# Metabolites in Muribaculum intestinale culture supernatant from modified brain heart infusion broth

Muribaculum intestinale, a Bacteroidetes species of the family Muribaculaceae isolated from the mouse intestine, was grown anaerobically in modified brain heart infusion broth to early stationary phase, with identity checked by 16S sequencing. The cell-free supernatant was extracted with methanol and measured by targeted HILIC LC-MS in negative ion mode against a library of about 150 standards. Like Bacteroides, members of this family commonly produce succinate during fermentation.

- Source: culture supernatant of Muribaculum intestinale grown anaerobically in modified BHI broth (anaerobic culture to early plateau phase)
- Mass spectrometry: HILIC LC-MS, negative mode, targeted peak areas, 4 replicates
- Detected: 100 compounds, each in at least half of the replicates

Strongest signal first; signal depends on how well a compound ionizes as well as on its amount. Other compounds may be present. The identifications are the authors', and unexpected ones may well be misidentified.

Pyroglutamic acid; Succinic acid; Adenine; Arginine; Xanthine; Glutamic acid; Uracil; Hypoxanthine; Threonine; Histidine; Lysine; Serine; Leucine; Methionine; Phenylalanine; Tyrosine; Ketoleucine; Inosine; 3-Methyl-2-oxovaleric acid; Fumaric acid; Asparagine; 4-Hydroxybenzaldehyde; Uridine; Tryptophan; Ornithine.
Valine; Aspartic acid; N-Acetylserine; Carnosine; Taurine; Nicotinic acid; Guanosine; Thymine; Glycerol 3-phosphate; N-Acetylalanine; 3-Hydroxybutyric acid; Glutamine; N-Acetylglutamic acid; Alanine; Guanine; Hippuric acid; Uric acid; Creatinine; Adenosine; Creatine; Xanthosine; N-Acetylmethionine; Pantothenic acid; Ribose; Proline.
Cytidine: found in 3 of 4; Orotic acid; Azelaic acid; Thymidine; CMP; Allantoin; N-Acetylasparagine; Pyrrole-2-carboxylic acid; cAMP; 2',3'-Cyclic CMP; Riboflavin; Indoxyl sulfate; Shikimic acid; cGMP; Dihydroorotic acid; Deoxyuridine; Galactose 1-phosphate; 4-Hydroxybenzoic acid; Maleamic acid; Biotin; N-Acetylcysteine; Glucose 6-phosphate; 3-Hydroxybenzoic acid; Cysteic acid; trans-4-Hydroxyproline.
6-Hydroxynicotinic acid; Pterin; GMP: found in 3 of 4; Phosphoserine; Phosphoethanolamine; 5-Hydroxylysine; 4-Guanidinobutanoic acid; Glucosamine 6-phosphate; AMP; UMP; 10-Hydroxydecanoic acid; Ferulic acid; dTMP; Glutathione; Dihydroxyacetone phosphate; Hypotaurine; 12-Hydroxylauric acid; Cysteine; Aminoisobutyric acid; Deoxycytidine; Cinnamaldehyde: found in 3 of 4; Glucosaminic acid: found in 3 of 4; Guanidoacetic acid: found in 2 of 4; S-Carboxymethyl-cysteine: found in 2 of 4; dCMP: found in 2 of 4.

Succinic acid sits almost level with pyroglutamic acid at the top, and fumaric acid is also present, consistent with succinate-producing fermentation. The branched-chain keto acids ketoleucine and 3-methyl-2-oxovaleric acid rank relatively high, suggesting transamination of leucine and isoleucine.